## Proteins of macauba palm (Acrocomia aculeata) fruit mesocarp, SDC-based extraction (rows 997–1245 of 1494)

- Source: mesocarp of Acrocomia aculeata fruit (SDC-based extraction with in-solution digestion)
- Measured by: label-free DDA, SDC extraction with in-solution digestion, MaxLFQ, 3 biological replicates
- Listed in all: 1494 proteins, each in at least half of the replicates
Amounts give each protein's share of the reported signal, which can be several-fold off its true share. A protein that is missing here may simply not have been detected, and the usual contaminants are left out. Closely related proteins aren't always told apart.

| rank | symbol | protein name | organism | abundance (ppm) |
| --- | --- | --- | --- | --- |
| 997 | LOC105050812 | glucose-6-phosphate 1-epimerase | Elaeis guineensis | 36 |
| 998 | LOC105039716 | Succinate-semialdehyde dehydrogenase | Elaeis guineensis | 36 |
| 999 | COCNU_16G005720 | Alpha-galactosidase | Cocos nucifera | 36 |
| 1000 | LOC105058073 | PLASMODESMATA CALLOSE-BINDING PROTEIN 3 | Elaeis guineensis | 36 |
| 1001 | LOC103715021 | Aspartic proteinase NANA, chloroplast-like | Phoenix dactylifera | 36 |
| 1002 | LOC105048845 | Uncharacterized protein LOC105048845 | Elaeis guineensis | 36 |
| 1003 | LOC105045280 | 40S ribosomal protein S21 | Elaeis guineensis | 36 |
| 1004 | LOC103713961 | V-type proton ATPase subunit G | Phoenix dactylifera | 36 |
| 1005 | LOC105051401 | Polyadenylate-binding protein RBP45 | Elaeis guineensis | 36 |
| 1006 | LOC105034507 | NADPH-dependent aldehyde reductase-like protein, chloroplastic | Elaeis guineensis | 36 |
| 1007 | LOC103708443 | Malate dehydrogenase | Phoenix dactylifera | 36 |
| 1008 | COCNU_12G003160 | Prefoldin subunit 3 | Cocos nucifera | 35 |
| 1009 | LOC105060331 | Imidazole glycerol phosphate synthase hisHF | Elaeis guineensis | 35 |
| 1010 | COCNU_06G015180 | tryptophan synthase | Cocos nucifera | 35 |
| 1011 | LOC105033341 | Protein FLX-like 3 isoform X1 | Elaeis guineensis | 35 |
| 1012 | COCNU_02G000330 | Polyadenylate-binding protein | Cocos nucifera | 35 |
| 1013 | LOC105036046 | Beta-hexosaminidase | Elaeis guineensis | 35 |
| 1014 | LOC105047502 | Ras-related protein Rab7 isoform X1 | Elaeis guineensis | 35 |
| 1015 | LOC105039763 | 26S proteasome non-ATPase regulatory subunit 8 homolog A | Elaeis guineensis | 35 |
| 1016 | LOC105050449 | 26S proteasome non-ATPase regulatory subunit 1 homolog | Elaeis guineensis | 35 |
| 1017 | LOC103721490 | Polyphenol oxidase, chloroplastic-like | Phoenix dactylifera | 34 |
| 1018 | LOC105051730 | Pyruvate kinase | Elaeis guineensis | 34 |
| 1019 | LOC105049681 | 60S ribosomal protein L17 | Elaeis guineensis | 34 |
| 1020 | LOC105043728 | 3-isopropylmalate dehydratase small subunit 3-like | Elaeis guineensis | 34 |
| 1021 | LOC105033064 | Carboxypeptidase | Elaeis guineensis | 34 |
| 1022 | LOC105036626 | Transportin-1 | Elaeis guineensis | 34 |
| 1023 | LOC105049537 | D-3-phosphoglycerate dehydrogenase | Elaeis guineensis | 34 |
| 1024 | LOC103713811 | Dihydrolipoamide acetyltransferase component of pyruvate dehydrogenase complex | Phoenix dactylifera | 34 |
| 1025 | LOC105054261 | 60S ribosomal protein L9 | Elaeis guineensis | 33 |
| 1026 | LOC105060702 | Uncharacterized protein LOC105060702 | Elaeis guineensis | 33 |
| 1027 | LOC103698783 | Germin-like protein | Phoenix dactylifera | 33 |
| 1028 | LOC105040386 | Phosphotransferase | Elaeis guineensis | 33 |
| 1029 | LOC105052740 | Mitochondrial Rho GTPase | Elaeis guineensis | 33 |
| 1030 | LOC105042992 | RuBisCO large subunit-binding protein subunit alpha isoform X2 | Elaeis guineensis | 33 |
| 1031 | LOC105039909 | phosphoribosylformylglycinamidine cyclo-ligase | Elaeis guineensis | 33 |
| 1032 | LOC105058145 | Glucan endo-1,3-beta-glucosidase 7 | Elaeis guineensis | 33 |
| 1033 | LOC105056313 | Acetyl-CoA acetyltransferase, cytosolic 1 | Elaeis guineensis | 33 |
| 1034 | LOC105040383 | Aminopeptidase | Elaeis guineensis | 32 |
| 1035 | LOC105061169 | Uncharacterized protein LOC105061169 isoform X2 | Elaeis guineensis | 32 |
| 1036 | LOC105034974 | Rhodanese-like/PpiC domain-containing protein 12, chloroplastic isoform X2 | Elaeis guineensis | 32 |
| 1037 | COCNU_08G001120 | 5-methyltetrahydropteroyltriglutamate--homocysteine S-methyltransferase | Cocos nucifera | 32 |
| 1038 | LOC105053751 | Protein HIGH ARSENIC CONTENT 1, mitochondrial | Elaeis guineensis | 32 |
| 1039 | LOC105033119 | phenylalanine--tRNA ligase | Elaeis guineensis | 32 |
| 1040 | LOC103697542 | Small heat shock protein, chloroplastic-like isoform X2 | Phoenix dactylifera | 32 |
| 1041 | LOC105034541 | Succinate dehydrogenase subunit 6, mitochondrial | Elaeis guineensis | 32 |
| 1042 | LOC103709406 | Probable glucan endo-1,3-beta-glucosidase A6 | Phoenix dactylifera | 32 |
| 1043 | LOC105056707 | Probable nucleoredoxin 1-2 | Elaeis guineensis | 32 |
| 1044 | LOC105039266 | (DL)-glycerol-3-phosphatase 2 | Elaeis guineensis | 32 |
| 1045 | LOC105051169 | Norbelladine 4'-O-methyltransferase | Elaeis guineensis | 32 |
| 1046 | LOC105037409 | Enoyl-CoA delta isomerase 1, peroxisomal | Elaeis guineensis | 32 |
| 1047 | LOC105051934 | 4-coumarate--CoA ligase | Elaeis guineensis | 31 |
| 1048 | LOC105052027 | Dicarboxylate transporter 1, chloroplastic | Elaeis guineensis | 31 |
| 1049 | COCNU_05G004940 | Lipoxygenase | Cocos nucifera | 31 |
| 1050 | LOC105057316 | Homocysteine S-methyltransferase 2 isoform X1 | Elaeis guineensis | 31 |
| 1051 | B3TLL7 | Annexin | Elaeis guineensis | 31 |
| 1052 | LOC103707710 | Plant UBX domain-containing protein 10 | Phoenix dactylifera | 31 |
| 1053 | LOC105041686 | Uncharacterized oxidoreductase At4g09670 | Elaeis guineensis | 31 |
| 1054 | LOC105042773 | Breast adenocarcinoma marker-like | Elaeis guineensis | 31 |
| 1055 | LOC103697407 | Glycosyltransferase | Phoenix dactylifera | 31 |
| 1056 | COCNU_06G014600 | assimilatory sulfite reductase (ferredoxin) | Cocos nucifera | 31 |
| 1057 | COCNU_08G010270 | ABC transporter F family member 3 | Cocos nucifera | 31 |
| 1058 | COCNU_14G004010 | DnaJ-like subfamily B member 13 | Cocos nucifera | 31 |
| 1059 | LOC105047754 | Probable inactive receptor kinase At2g26730 | Elaeis guineensis | 31 |
| 1060 | LOC103709833 | Protein P21-like | Phoenix dactylifera | 31 |
| 1061 | LOC105060884 | Protein TIC 22, chloroplastic isoform X1 | Elaeis guineensis | 30 |
| 1062 | LOC103702101 | Peroxidase | Phoenix dactylifera | 30 |
| 1063 | LOC105042730 | Uncharacterized protein LOC105042730 | Elaeis guineensis | 30 |
| 1064 | LOC105057354 | probable glutamyl endopeptidase, chloroplastic | Elaeis guineensis | 30 |
| 1065 | LOC105046262 | Eukaryotic translation initiation factor 3 subunit F | Elaeis guineensis | 30 |
| 1066 | LOC103707416 | Nudix hydrolase 3 | Phoenix dactylifera | 30 |
| 1067 | LOC105054693 | alpha-L-fucosidase | Elaeis guineensis | 30 |
| 1068 | LOC105047300 | Syntaxin-71 isoform X1 | Elaeis guineensis | 29 |
| 1069 | LOC105060079 | cysteine desulfurase | Elaeis guineensis | 29 |
| 1070 | LOC105054706 | Uncharacterized protein LOC105054706 | Elaeis guineensis | 29 |
| 1071 | LOC105031982 | Eukaryotic peptide chain release factor subunit 1-3 | Elaeis guineensis | 29 |
| 1072 | LOC105036055 | Transmembrane 9 superfamily member | Elaeis guineensis | 29 |
| 1073 | LOC105039996 | CCT-beta | Elaeis guineensis | 29 |
| 1074 | LOC105033297 | Proteasome subunit alpha type | Elaeis guineensis | 28 |
| 1075 | COCNU_05G005700 | Putative Peroxidase 17 | Cocos nucifera | 28 |
| 1076 | COCNU_05G009480 | Heat shock 70 kDa protein 17 | Cocos nucifera | 28 |
| 1077 | LOC105053702 | Peptidyl-prolyl cis-trans isomerase | Elaeis guineensis | 28 |
| 1078 | LOC105053978 | Ribosomal protein L15 | Elaeis guineensis | 28 |
| 1079 | LOC105047965 | 1-aminocyclopropane-1-carboxylate oxidase 1 | Elaeis guineensis | 28 |
| 1080 | LOC103717623 | Aconitate hydratase, cytoplasmic | Phoenix dactylifera | 27 |
| 1081 | LOC105057570 | Mannosylglycoprotein endo-beta-mannosidase isoform X1 | Elaeis guineensis | 27 |
| 1082 | LOC105049386 | Glycosyltransferase | Elaeis guineensis | 27 |
| 1083 | COCNU_04G011350 | Adenylosuccinate lyase | Cocos nucifera | 27 |
| 1084 | LOC105036838 | Vesicle-associated membrane protein 711 | Elaeis guineensis | 27 |
| 1085 | COCNU_07G004930 | Monooxygenase 2 | Cocos nucifera | 27 |
| 1086 | B3TM30 | 3-deoxy-manno-octulosonate cytidylyltransferase/nucleotidyltransferase | Elaeis guineensis | 27 |
| 1087 | LOC103721940 | 3-hydroxybutyryl-CoA dehydrogenase | Phoenix dactylifera | 27 |
| 1088 | LOC105046224 | AP-1 complex subunit mu-2 | Elaeis guineensis | 27 |
| 1089 | LOC105041934 | Ras-related protein Rab11D | Elaeis guineensis | 27 |
| 1090 | COCNU_13G007160 | 40S ribosomal protein S3a | Cocos nucifera | 27 |
| 1091 | LOC105043238 | 40S ribosomal protein S17 | Elaeis guineensis | 26 |
| 1092 | LOC105060075 | Pathogenesis-related protein PRB1-3 | Elaeis guineensis | 26 |
| 1093 | LOC105053068 | Exocyst subunit Exo70 family protein | Elaeis guineensis | 26 |
| 1094 | LOC105049208 | Myosin-9 | Elaeis guineensis | 26 |
| 1095 | LOC105037948 | Bifunctional aspartate aminotransferase and glutamate/aspartate-prephenate aminotransferase isoform X2 | Elaeis guineensis | 26 |
| 1096 | LOC105037624 | ATP-dependent Clp protease proteolytic subunit | Elaeis guineensis | 26 |
| 1097 | COI1 | Coronatine-insensitive protein | Cocos nucifera | 26 |
| 1098 | LOC105043264 | Arginase 1, mitochondrial | Elaeis guineensis | 26 |
| 1099 | LOC105045270 | Mitochondrial thiamine diphosphate carrier 2 isoform X1 | Elaeis guineensis | 26 |
| 1100 | COCNU_04G002650 | Leucine aminopeptidase | Cocos nucifera | 26 |
| 1101 | LOC105053104 | 40S ribosomal protein S3-3 isoform X1 | Elaeis guineensis | 25 |
| 1102 | LOC105053256 | Phosphoserine aminotransferase | Elaeis guineensis | 25 |
| 1103 | CAT1 | Catalase | Areca catechu | 25 |
| 1104 | LOC105048757 | 60S ribosomal protein L26-2 | Elaeis guineensis | 25 |
| 1105 | LOC103712706 | Aspartic proteinase oryzasin-1-like | Phoenix dactylifera | 25 |
| 1106 | LOC105033675 | Phospholipase D Z | Elaeis guineensis | 25 |
| 1107 | LOC105033140 | 40S ribosomal protein S2-2 | Elaeis guineensis | 25 |
| 1108 | COCNU_14G002980 | Phosphotransferase | Cocos nucifera | 24 |
| 1109 | LOC105053424 | Glutathione reductase | Elaeis guineensis | 24 |
| 1110 | LOC105034390 | 60S ribosomal protein L23A | Elaeis guineensis | 24 |
| 1111 | LOC105044441 | Cysteine-rich repeat secretory protein 55 | Elaeis guineensis | 24 |
| 1112 | LOC105032917 | NADH dehydrogenase [ubiquinone] 1 alpha subcomplex subunit 13 | Elaeis guineensis | 24 |
| 1113 | LOC103705226 | Bifunctional nitrilase/nitrile hydratase NIT4B-like | Phoenix dactylifera | 24 |
| 1114 | LOC105059788 | Delta-aminolevulinic acid dehydratase | Elaeis guineensis | 24 |
| 1115 | LOC105038658 | argininosuccinate synthase | Elaeis guineensis | 24 |
| 1116 | LOC105043096 | Ubiquitin-conjugating enzyme E2 4 | Elaeis guineensis | 24 |
| 1117 | LOC105060863 | Tuliposide A-converting enzyme 2, chloroplastic | Elaeis guineensis | 24 |
| 1118 | LOC103706814 | Clavaminate synthase-like protein At3g21360 | Phoenix dactylifera | 24 |
| 1119 | COCNU_06G017310 | Putative formamidase-like | Cocos nucifera | 24 |
| 1120 | LOC103715905 | Bifunctional aspartokinase/homoserine dehydrogenase 1, chloroplastic-like isoform X1 | Phoenix dactylifera | 23 |
| 1121 | LOC105054948 | Zeta-carotene desaturase | Elaeis guineensis | 23 |
| 1122 | LOC105033710 | Developmentally-regulated G-protein 2 | Elaeis guineensis | 23 |
| 1123 | LOC105044050 | T-complex protein 1 subunit zeta 1 | Elaeis guineensis | 23 |
| 1124 | LOC105034086 | ERBB-3 BINDING PROTEIN 1 | Elaeis guineensis | 23 |
| 1125 | LOC105048115 | Mitochondrial dicarboxylate/tricarboxylate transporter DTC | Elaeis guineensis | 23 |
| 1126 | LOC103722554 | Norbelladine 4'-O-methyltransferase 2-like | Phoenix dactylifera | 23 |
| 1127 | LOC103711211 | Mitochondrial-processing peptidase subunit alpha-like isoform X1 | Phoenix dactylifera | 23 |
| 1128 | LOC103700330 | Vicilin Car i 2.0101-like | Phoenix dactylifera | 23 |
| 1129 | LOC105044968 | Trafficking protein particle complex subunit | Elaeis guineensis | 23 |
| 1130 | LOC105039169 | nucleobase-ascorbate transporter 6 | Elaeis guineensis | 23 |
| 1131 | LOC105044607 | 60S ribosomal protein L13a-4 | Elaeis guineensis | 23 |
| 1132 | LOC105055595 | Deoxyhypusine hydroxylase | Elaeis guineensis | 22 |
| 1133 | LOC105043311 | Probable polygalacturonase | Elaeis guineensis | 22 |
| 1134 | LOC103695556 | Ubiquitin receptor RAD23 | Phoenix dactylifera | 22 |
| 1135 | LOC105046721 | Histidinol dehydrogenase, chloroplastic | Elaeis guineensis | 22 |
| 1136 | LOC105052838 | N-acyl-aliphatic-L-amino acid amidohydrolase | Elaeis guineensis | 22 |
| 1137 | LOC105043633 | Chaperone protein dnaJ 13 isoform X1 | Elaeis guineensis | 22 |
| 1138 | LOC105037013 | Acyl transferase 5 | Elaeis guineensis | 22 |
| 1139 | nad7 | NAD(P)H dehydrogenase subunit H | Cocos nucifera | 22 |
| 1140 | LOC105052123 | Uncharacterized protein LOC105052123 | Elaeis guineensis | 22 |
| 1141 | COCNU_04G003200 | eIF-2B GDP-GTP exchange factor subunit epsilon | Cocos nucifera | 22 |
| 1142 | A0A075BWF6 | DNA/RNA-binding protein Alba-like domain-containing protein | Elaeis guineensis | 22 |
| 1143 | LOC105034341 | Nucleoside diphosphate kinase | Elaeis guineensis | 22 |
| 1144 | LOC105040196 | Acyl-protein thioesterase 2 | Elaeis guineensis | 22 |
| 1145 | COCNU_16G008650 | Coronatine-insensitive protein | Cocos nucifera | 22 |
| 1146 | COCNU_08G008960 | 26S proteasome non-ATPase regulatory subunit 3 | Cocos nucifera | 22 |
| 1147 | LOC105048938 | Uncharacterized protein LOC105048938 | Elaeis guineensis | 21 |
| 1148 | LOC105038811 | Gamma carbonic anhydrase-like 2, mitochondrial | Elaeis guineensis | 21 |
| 1149 | LOC103717079 | probable carboxylesterase 5 | Phoenix dactylifera | 21 |
| 1150 | LOC105057905 | NADH-cytochrome b5 reductase | Elaeis guineensis | 21 |
| 1151 | LOC105049675 | Uridine kinase | Elaeis guineensis | 21 |
| 1152 | LOC105045976 | Non-specific lipid-transfer protein | Elaeis guineensis | 21 |
| 1153 | COCNU_13G003970 | Protein transport protein SEC23 | Cocos nucifera | 21 |
| 1154 | LOC105057579 | Alpha-N-acetylglucosaminidase | Elaeis guineensis | 21 |
| 1155 | LOC105045761 | Serine/arginine-rich splicing factor RS2Z33 isoform X1 | Elaeis guineensis | 21 |
| 1156 | LOC105032032 | Reticulon-like protein | Elaeis guineensis | 21 |
| 1157 | LOC103706518 | Protein P21-like | Phoenix dactylifera | 21 |
| 1158 | LOC105040388 | Mitogen-activated protein kinase kinase 2 isoform X1 | Elaeis guineensis | 21 |
| 1159 | LOC105051024 | Uncharacterized protein LOC105051024 | Elaeis guineensis | 21 |
| 1160 | LOC105045326 | Glucan endo-1,3-beta-glucosidase | Elaeis guineensis | 20 |
| 1161 | LOC105057690 | Nascent polypeptide-associated complex subunit alpha-like protein 1 | Elaeis guineensis | 20 |
| 1162 | LOC103723159 | Ubiquitin domain-containing protein DSK2a-like isoform X2 | Phoenix dactylifera | 20 |
| 1163 | LOC105049723 | Nuclear transport factor 2B isoform X1 | Elaeis guineensis | 20 |
| 1164 | LOC105033041 | Ribosomal protein | Elaeis guineensis | 20 |
| 1165 | LOC105050709 | 26S proteasome regulatory subunit 6A homolog | Elaeis guineensis | 20 |
| 1166 | COCNU_01G006780 | Bifunctional aspartokinase/homoserine dehydrogenase 1, chloroplastic-like | Cocos nucifera | 20 |
| 1167 | COCNU_06G007280 | Putative Phosphoglucan phosphatase LSF1, chloroplastic | Cocos nucifera | 20 |
| 1168 | COCNU_11G004970 | Guanosine nucleotide diphosphate dissociation inhibitor | Cocos nucifera | 20 |
| 1169 | LOC105031958 | Ras-related protein RHN1 isoform X1 | Elaeis guineensis | 20 |
| 1170 | LOC103703483 | Peroxidase | Phoenix dactylifera | 20 |
| 1171 | COCNU_16G007720 | Heat shock cognate 70 kDa protein | Cocos nucifera | 19 |
| 1172 | LOC105050528 | Aspartyl protease family protein At5g10770 | Elaeis guineensis | 19 |
| 1173 | LOC105050621 | Glucose-1-phosphate adenylyltransferase | Elaeis guineensis | 19 |
| 1174 | COCNU_14G001230 | 60S ribosomal protein L28-2 | Cocos nucifera | 19 |
| 1175 | LOC105036043 | Protein P21-like | Elaeis guineensis | 19 |
| 1176 | LOC105057613 | Protein LONG AFTER FAR-RED 3 isoform X2 | Elaeis guineensis | 19 |
| 1177 | COCNU_12G004960 | 10 kDa chaperonin, mitochondrial | Cocos nucifera | 19 |
| 1178 | LOC103702806 | ATP phosphoribosyltransferase | Phoenix dactylifera | 19 |
| 1179 | LOC105047601 | Importin subunit beta-1 | Elaeis guineensis | 19 |
| 1180 | COCNU_02G017130 | Peroxisomal adenine nucleotide carrier 1 | Cocos nucifera | 19 |
| 1181 | LOC105042655 | Catalase | Elaeis guineensis | 19 |
| 1182 | LOC105032608 | 26S proteasome non-ATPase regulatory subunit 14 homolog isoform X1 | Elaeis guineensis | 19 |
| 1183 | LOC105032581 | anthranilate synthase | Elaeis guineensis | 18 |
| 1184 | LOC120108473 | 60S ribosomal protein L8-like | Phoenix dactylifera | 18 |
| 1185 | LOC105060161 | GrpE protein homolog | Elaeis guineensis | 18 |
| 1186 | COCNU_16G008350 | Wall-associated receptor kinase-like 20 | Cocos nucifera | 18 |
| 1187 | LOC105044731 | 40S ribosomal protein S7 | Elaeis guineensis | 18 |
| 1188 | COCNU_15G000400 | Diphosphomevalonate decarboxylase | Cocos nucifera | 18 |
| 1189 | LOC105057467 | 60S ribosomal protein L22-2 | Elaeis guineensis | 18 |
| 1190 | LOC105059287 | Pyruvate dehydrogenase E1 component subunit alpha | Elaeis guineensis | 18 |
| 1191 | LOC105037604 | PITH domain-containing protein 1 isoform X1 | Elaeis guineensis | 17 |
| 1192 | LOC105033165 | Protein P21-like | Elaeis guineensis | 17 |
| 1193 | LOC105054575 | UDP-rhamnose:rhamnosyltransferase 1 | Elaeis guineensis | 17 |
| 1194 | COCNU_08G011510 | Putative 60S ribosomal protein L18a | Cocos nucifera | 17 |
| 1195 | COCNU_09G010140 | Glutelin type-A 1 | Cocos nucifera | 17 |
| 1196 | COCNU_14G000810 | Putative Coatomer subunit beta'-1 | Cocos nucifera | 17 |
| 1197 | LOC105044457 | Actin-depolymerizing factor 7 isoform X2 | Elaeis guineensis | 17 |
| 1198 | LOC105059662 | Uncharacterized protein LOC105059662 | Elaeis guineensis | 17 |
| 1199 | LOC105050858 | Macrophage migration inhibitory factor homolog | Elaeis guineensis | 17 |
| 1200 | LOC103698171 | transaldolase | Phoenix dactylifera | 17 |
| 1201 | LOC105053423 | acylaminoacyl-peptidase | Elaeis guineensis | 17 |
| 1202 | COCNU_04G001270 | Delta-1-pyrroline-5-carboxylate synthase 1 | Cocos nucifera | 17 |
| 1203 | LOC103697912 | Geraniol 8-hydroxylase-like | Phoenix dactylifera | 17 |
| 1204 | LOC105046676 | UDP-arabinopyranose mutase | Elaeis guineensis | 17 |
| 1205 | COCNU_10G004730 | Heat shock 70 kDa protein, mitochondrial | Cocos nucifera | 17 |
| 1206 | LOC105033880 | Copper transport protein ATX1 isoform X1 | Elaeis guineensis | 17 |
| 1207 | COCNU_08G010180 | K(+) efflux antiporter 2, chloroplastic | Cocos nucifera | 17 |
| 1208 | COCNU_11G007290 | Putative Pantothenate kinase 2 | Cocos nucifera | 16 |
| 1209 | LOC105043923 | Subtilisin-like protease SBT1.7 | Elaeis guineensis | 16 |
| 1210 | LOC103717394 | transketolase | Phoenix dactylifera | 16 |
| 1211 | LOC105036559 | Uncharacterized protein LOC105036559 isoform X2 | Elaeis guineensis | 16 |
| 1212 | LOC105060307 | Nitrile-specifier protein 5 isoform X2 | Elaeis guineensis | 16 |
| 1213 | LOC103712523 | Probable N-succinyldiaminopimelate aminotransferase DapC | Phoenix dactylifera | 16 |
| 1214 | LOC105032691 | U6 snRNA-associated Sm-like protein LSm6 | Elaeis guineensis | 16 |
| 1215 | LOC105058711 | ATP synthase subunit O, mitochondrial | Elaeis guineensis | 16 |
| 1216 | LOC103709165 | Deaminated glutathione amidase, chloroplastic/cytosolic isoform X1 | Phoenix dactylifera | 16 |
| 1217 | LOC103714982 | Aspartic proteinase oryzasin-1-like isoform X1 | Phoenix dactylifera | 16 |
| 1218 | LOC105049109 | beta-galactosidase | Elaeis guineensis | 16 |
| 1219 | LOC105056147 | Alpha-L-fucosidase 2 isoform X1 | Elaeis guineensis | 15 |
| 1220 | LOC105049799 | Uncharacterized protein LOC105049799 | Elaeis guineensis | 15 |
| 1221 | LOC105040530 | Malic enzyme | Elaeis guineensis | 15 |
| 1222 | LOC105042864 | Elicitor-responsive protein 3 | Elaeis guineensis | 15 |
| 1223 | COCNU_01G013150 | Enhancer of mRNA-decapping protein 4 | Cocos nucifera | 15 |
| 1224 | LOC105055497 | Stem-specific protein TSJT1 | Elaeis guineensis | 15 |
| 1225 | LOC105053355 | Altered inheritance of mitochondria protein 24, mitochondrial | Elaeis guineensis | 15 |
| 1226 | COCNU_12G001680 | NPL4-like protein | Cocos nucifera | 15 |
| 1227 | LOC105036035 | Arogenate dehydratase | Elaeis guineensis | 15 |
| 1228 | LOC105038981 | Ketol-acid reductoisomerase | Elaeis guineensis | 15 |
| 1229 | LOC103711133 | Peroxisomal membrane protein 11D-like | Phoenix dactylifera | 15 |
| 1230 | LOC105034465 | Uncharacterized protein LOC105034465 isoform X3 | Elaeis guineensis | 15 |
| 1231 | LOC105061136 | Glycerol-3-phosphate dehydrogenase | Elaeis guineensis | 15 |
| 1232 | LOC105040855 | Eukaryotic translation initiation factor 2 subunit alpha homolog | Elaeis guineensis | 15 |
| 1233 | LOC105054879 | Cytochrome b-c1 complex subunit 7 | Elaeis guineensis | 14 |
| 1234 | LOC105033755 | Subtilisin-like protease SBT1.2 | Elaeis guineensis | 14 |
| 1235 | LOC105055415 | Glycosyltransferase | Elaeis guineensis | 14 |
| 1236 | LOC105050504 | Uncharacterized protein LOC105050504 isoform X1 | Elaeis guineensis | 14 |
| 1237 | LOC103701997 | 40S ribosomal protein S23 isoform X2 | Phoenix dactylifera | 14 |
| 1238 | LOC105040460 | Cysteine synthase isoform X3 | Elaeis guineensis | 14 |
| 1239 | LOC105039240 | Small nuclear ribonucleoprotein E | Elaeis guineensis | 14 |
| 1240 | LOC103696105 | PI-PLC X domain-containing protein At5g67130-like isoform X2 | Phoenix dactylifera | 14 |
| 1241 | LOC105036009 | Ribonuclease | Elaeis guineensis | 14 |
| 1242 | LOC105048112 | Peroxidase | Elaeis guineensis | 14 |
| 1243 | LOC105037230 | Farnesylcysteine lyase | Elaeis guineensis | 14 |
| 1244 | LOC103708561 | ATP-dependent (S)-NAD(P)H-hydrate dehydratase | Phoenix dactylifera | 14 |
| 1245 | COCNU_02G009570 | DUF7803 domain-containing protein | Cocos nucifera | 14 |